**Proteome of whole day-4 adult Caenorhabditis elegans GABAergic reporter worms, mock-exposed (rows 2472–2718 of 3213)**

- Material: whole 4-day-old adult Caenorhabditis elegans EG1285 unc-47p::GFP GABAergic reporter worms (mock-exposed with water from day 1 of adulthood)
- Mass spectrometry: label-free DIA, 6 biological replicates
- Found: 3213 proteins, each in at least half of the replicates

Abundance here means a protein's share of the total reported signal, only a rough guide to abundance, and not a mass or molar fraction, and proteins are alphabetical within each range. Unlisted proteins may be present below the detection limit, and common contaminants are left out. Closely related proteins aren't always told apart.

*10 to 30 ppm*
AMP-Activated protein Kinase Gamma subunit (aakg-2); Phosphoinositide 3-kinase adapter subunit (aap-1); AATF homolog (aatf-1); Aldedh domain-containing protein (alh-10); AP-2 complex subunit alpha (apa-2); MHD domain-containing protein (apm-1); ADP-ribosylation factor 1-like 2 (arf-1); Ack-related non-receptor tyrosine kinase (ark-1); Peptidase A1 domain-containing protein (asp-14); Ubiquitin-like modifier-activating enzyme ATG7 (atg-7); palmitoyl-protein hydrolase (ath-1); TFG domain-containing protein (B0205.8).
HMG box domain-containing protein (B0238.11); Bromodomain-containing protein bet-1 (bet-1); Kinesin-like protein (bmk-1); Aldo_ket_red domain-containing protein (C01G5.5); Uncharacterized protein (C08F8.3); YTH domain-containing protein (C15C6.3); Acyl-coenzyme A thioesterase 8 (C17C3.1); uS12 prolyl 3-hydroxylase (C17G10.1); Mab-21 domain-containing protein (C17H12.2); CUB_2 domain-containing protein (C29F3.7); Thioredoxin domain-containing protein (C30H6.8); Semialdhyde_dh domain-containing protein (C33F10.14).
Glycerol-3-phosphate phosphatase (C45E5.1); RNA helicase (C46F11.4); ADP/ATP translocase (C47E12.2); Fibrinogen C-terminal domain-containing protein (C49C8.5); Methyltransf_11 domain-containing protein (C51E3.9); CALmodulin related genes (cal-5); Probable Hsp90 co-chaperone cdc37 (cdc-37); C.Elegans Chromodomain protein (cec-7); ABC transporter ced-7 (ced-7); Conserved Edge Expressed protein (cee-1); COP9 signalosome complex subunit 3 (CELE_D1069.3); DUF19 domain-containing protein (CELE_D1086.1).
Secreted protein (CELE_D1086.11); CCHC-type domain-containing protein (CELE_F07E5.5); PI31_Prot_N domain-containing protein (CELE_F09E5.7); Lamin (CELE_F10C1.9); MARVEL domain-containing protein (CELE_F28H1.4); TCTP domain-containing protein (CELE_F29C6.1); Sulfhydryl oxidase (CELE_F35G2.1); Lipase_GDSL domain-containing protein (CELE_F36A2.9); Acyl carrier protein (CELE_F37C12.3); Calmodulin (CELE_F43C9.2); Small hydrophilic protein (CELE_F43G6.10); ANK_REP_REGION domain-containing protein (CELE_F45F2.10).
ATP-dependent RNA helicase DHX36 (CELE_F52B5.3); non-specific serine/threonine protein kinase (CELE_F52C12.6); RPAP1_N domain-containing protein (CELE_F56B3.4); NTF2-like domain-containing protein (CELE_H29C22.1); CUB domain-containing protein (CELE_H34I24.2); Seryl-tRNA synthetase (CELE_K03B4.1); MARVEL domain-containing protein (CELE_K04G2.9); Nulp1-pending protein (CELE_K07A12.1); HIG1 domain-containing protein (CELE_M05D6.5); Asparagine synthetase domain-containing protein (CELE_M18.3); ZT_dimer domain-containing protein (CELE_R02F11.3); Methyltranfer_dom domain-containing protein (CELE_R08F11.4).
N-acetyltransferase domain-containing protein (CELE_R13D11.4); IgGFc-binding protein-like (CELE_T01D3.6); Phenazine biosynthesis-like domain-containing protein (CELE_T04A11.1); SH3 domain-containing protein (CELE_T04F8.7); L-aminoadipate-semialdehyde dehydrogenase-phosphopantetheinyl transferase (CELE_T04G9.4); SPK domain-containing protein (CELE_T07C4.3); Transmembrane protein 53 (CELE_T10B11.6); Utp12 domain-containing protein (CELE_T10B5.3); EGF-like domain-containing protein (CELE_T13C2.6); RING-type domain-containing protein (CELE_T20F5.6); 5'-nucleotidase (CELE_Y10G11A.1); U3 small nucleolar RNA-associated protein 15 homolog (CELE_Y23H5B.5).
F-box domain-containing protein (CELE_Y32B12B.2); Abnormal cell migration protein 18-like fibronectin type I domain-containing protein (CELE_Y37D8A.3); PlsC domain-containing protein (CELE_Y38C1AA.1); Hydantoinase_B domain-containing protein (CELE_Y38F2AR.12); Xenotropic and polytropic retrovirus receptor 1 (CELE_Y39A1A.22); Minor tail protein (CELE_Y39A3CL.1); Failed axon connections homolog (CELE_Y48C3A.3); PKD_channel domain-containing protein (CELE_Y54G11A.1); Homeobox protein cut-like (CELE_Y56A3A.7); RRM domain-containing protein (CELE_Y57G11C.9); NADPH:adrenodoxin oxidoreductase, mitochondrial (CELE_Y62E10A.6); Brix domain-containing protein (CELE_Y69A2AR.1).
BON domain-containing protein (CELE_Y71F9AR.4); Phosphorylated adapter RNA export protein (CELE_Y71H2B.2); AB hydrolase-1 domain-containing protein (CELE_Y73C8B.3); Coiled-coil domain-containing protein 51 (CELE_ZC477.3); PUM-HD domain-containing protein (CELE_ZK792.5); HD domain-containing protein (CELE_ZK909.3); Carboxylic ester hydrolase (cest-32); COesterase domain-containing protein (cest-9.1); Choline dehydrogenase (chdh-1); RNA uridylyltransferase (cid-1); ATP-dependent DNA helicase II subunit 2 (cku-80); C-type lectin domain-containing protein (clec-85).
Calcineurin-interacting protein 2 (cnp-2); Conserved oligomeric Golgi complex subunit 4 (cogc-4); Probable cleavage and polyadenylation specificity factor subunit 1 (cpsf-1); cathepsin X (cpz-2); Serine/threonine-protein kinase cst-1 (cst-1); Mcl1_mid domain-containing protein (ctf-4); CRAL/TRIO and GOLD domain containing (ctg-2); DUF1716 domain-containing protein (ctnb-1); RNA polymerase-associated protein CTR9 (ctr-9); Cullin-2 (cul-2); Peptidyl-prolyl cis-trans isomerase 4 (cyn-4); CYtochrome P450 family (cyp-14a5).
CYtochrome P450 family (cyp-34a8); PID domain-containing protein (dab-1); Transcription factor dcp-66 (dcp-66); m7GpppX diphosphatase (dcs-1); RNA helicase (ddx-10); RNA helicase (ddx-46); DeHydrogenases, Short chain (dhs-18); J domain-containing protein (dnj-13); DNaJ domain (Prokaryotic heat shock protein) (dnj-19); 2-(3-amino-3-carboxypropyl)histidine synthase subunit 1 (dph-1); RNA-directed RNA polymerase (ego-1); EH (Eps-15-homology) domain Binding Protein family (ehbp-1).
SUI1 domain-containing protein (eif-2d); Eukaryotic translation initiation factor 3 subunit E (eif-3.E); Cell division cycle protein 16 homolog (emb-27); GTPase Era, mitochondrial (eral-1); Chloride intracellular channel exl-1 (exl-1); Ribosomal RNA-processing protein 43 (exos-8); Uncharacterized protein F07F6.4 (F07F6.4); UPF0376 protein F10G2.1 (F10G2.1); Putative esterase F42H10.6 (F42H10.6); Uncharacterized protein F54C8.7 (F54C8.7); Fatty acid amide hydrolase 1 (faah-1); Fatty Acid/Retinol binding protein (far-5).
Delta(9)-fatty-acid desaturase fat-6 (fat-6); Fatty acid 2-hydroxylase (fath-1); FERM domain-containing protein (frm-4); Gastrulation defective protein 1 (gad-1); Trimethyllysine dioxygenase, mitochondrial (gbh-2); glutamine synthetase (gln-5); Germline survival defective-1 (gls-1); GRIP domain-containing protein (golg-4); GPN-loop GTPase 1 (gop-2); Serine/threonine-protein phosphatase PP1-alpha (gsp-1); Histone acetyltransferase type B catalytic subunit (hat-1); Condensin-2 complex subunit hcp-6 (hcp-6).
Putative protein heh-1 (heh-1); Heterodimeric GTPase Activating Protein subunit (hgap-2); HORMA domain-containing protein (him-3); Alpha-catenin-like protein hmp-1 (hmp-1); Maestro heat-like repeat-containing protein family member 1 homolog (hpo-27); PB1 domain-containing protein (hpo-35); Myosin motor domain-containing protein (hum-8); isoleucine--tRNA ligase (iars-2); Intrinsically Disordered Protein, expressed in Pharynx (idpp-14); Securin-like protein (ify-1); L-type lectin-like domain-containing protein (ile-2); Integrator complex subunit 11 (ints-11).
Innexin (inx-13); Kinase (ipmk-1); Glucosamine 6-phosphate N-acetyltransferase (jmjd-5); Probable ubiquitin carboxyl-terminal hydrolase K02C4.3 (K02C4.3); Kinesin-like protein klp-12 (klp-12); Kinesin-like protein klp-19 (klp-19); Rho-associated protein kinase let-502 (let-502); LETM1 (Leucine zipper, EF-hand, TransMembrane mitochondrial protein) homolog (letm-1); Protein lgg-2 (lgg-2); Protein lin-10 (lin-10); Protein-lysine N-methyltransferase M142.8 (M142.8); Methionine aminopeptidase (map-1).
Pharyngeal MARGginal cell marker (marg-1); Microfibrillar-associated protein 1 (mfap-1); Corrinoid adenosyltransferase (mmab-1); Probable pre-mRNA-splicing factor ATP-dependent RNA helicase mog-4 (mog-4); Probable mitochondrial pyruvate carrier 2 (mpc-2); Mitochondrial Ribosomal Protein, Large (mrpl-10); Mitochondrial Ribosomal Protein, Large (mrpl-38); Ribosomal_S10 domain-containing protein (mrpl-48); Large ribosomal subunit protein mL49 (mrpl-49); Mitochondrial Ribosomal Protein, Small (mrps-26); Mitochondrial Ribosomal Protein, Small (mrps-30); Mitochondrial Ribosomal Protein, Small (mrps-34).
Small ribosomal subunit protein uS9m (mrps-9); Mitochondrial sorting homolog (mspn-1); N-acetyltransferase domain-containing protein (natb-1); Neuronal calcium sensor 2 (ncs-2); Neprilysin-1 (nep-1); NucleOLar protein (nol-14); KH domain-containing protein (nova-1); Nuclear Pore complex Protein (npp-6); Ubiquitin thioesterase otubain-like (otub-1); Poly(A) polymerase (pap-1); Polyadenylation and cleavage factor homolog 11 (pcf-11); Pinin_SDK_memA domain-containing protein (pnn-1).
DNA polymerase (pola-1); Pre-rRNA-processing protein pro-1 (pro-1); PUM-HD domain-containing protein (puf-9); Pyruvate kinase (pyk-2); Nitric oxide synthase-interacting protein homolog (R05G6.4); RaBConnectin related (rbc-2); RING-type domain-containing protein (rcs-1); RFC (DNA replication factor) family (rfc-3); NEDD8-activating enzyme E1 catalytic subunit (rfl-1); Rho-GAP domain-containing protein (rga-4); ATP-dependent RNA helicase A (rha-1); Methyltranfer_dom domain-containing protein (rips-1).
L-RhaMnose biosynthetic pathway (rml-3); Kinetochore-associated protein rod-1 (rod-1); RSD-2 domain-containing protein (rsd-2); SAC domain-containing protein (sac-1); Deoxynucleoside triphosphate triphosphohydrolase sahd-1 (sahd-1); SCAVenger receptor (CD36 family) related (scav-3); Cohesin subunit scc-3 (scc-3); Exocyst complex component 4 (sec-8); E3 ubiquitin-protein ligase hrd-1 (sel-11); Putative neurobeachin homolog (sel-2); Histone-lysine N-methyltransferase set-9 (set-9/set-26); Regulator of nonsense transcripts 1 (smg-2).
Nonsense-mediated mRNA decay factor SMG8 (smg-8); Sodium- and chloride-dependent betaine transporter (snf-3); SNF chromatin remodeling Complex component (snfc-5); Spastin homolog (spas-1); Suppressor of PAr-Two defect (spat-2); Putative methyltransferase spot-1 (spot-1); Serine palmitoyltransferase 2 (sptl-2); Suppressor of gpa-3QL dye-filling defect (sql-1); threonine ammonia-lyase (srdh-1); SERPIN domain-containing protein (srp-6); Stromal interaction molecule 1 (stim-1); SWI/SNF chromatin-remodeling accessory subunit 2 (swsn-2.2).
SYMpleKin cleavage and polyadenylation factor (symk-1); Uncharacterized protein T19C3.5 (T19C3.5); Poly [ADP-ribose] polymerase tankyrase (tank-1); Mitochondrial import inner membrane translocase subunit Tim10 (tin-10); Tetratricopeptide repeat protein 36 (ttc-36); Wheel domain-containing protein (ttc-4); TTC7_N domain-containing protein (ttc-7); UBX domain-containing protein 4 (ubxn-4); glucuronosyltransferase (ugt-38); BAG domain-containing protein (unc-23); Rho guanine nucleotide exchange factor 26 (unc-73); DRIM domain-containing protein (utp-20).
Vacuolar-sorting protein SNF8 (vps-22); t-SNARE coiled-coil homology domain-containing protein (vti-1); ABC transporter domain-containing protein (wht-2); Exportin-T (xpo-3); UPF0375 protein Y45F10C.4 (Y45F10C.4); E3 ubiquitin-protein ligase listerin (Y54E10A.11); Succinate dehydrogenase assembly factor 2, mitochondrial (Y57A10A.29).